# Chlorocebus sabaeus PDZK1 – PDZ domain containing 1 [A0A0D9S5Y4]

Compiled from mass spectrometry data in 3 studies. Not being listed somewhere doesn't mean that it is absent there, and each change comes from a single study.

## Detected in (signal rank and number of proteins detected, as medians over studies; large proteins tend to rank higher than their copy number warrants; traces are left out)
  Vero E6 cells (Chlorocebus sabaeus with Severe acute respiratory syndrome coronavirus 2); no. 970 of 5300 (2 studies, 89 to 1800)
  COS-7 cells; no. 3200 of 7900 (1 study)

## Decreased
  Vero E6 African green monkey kidney cells; SARS-CoV-2 infection (24 h) vs mock: 1.5x (n=3)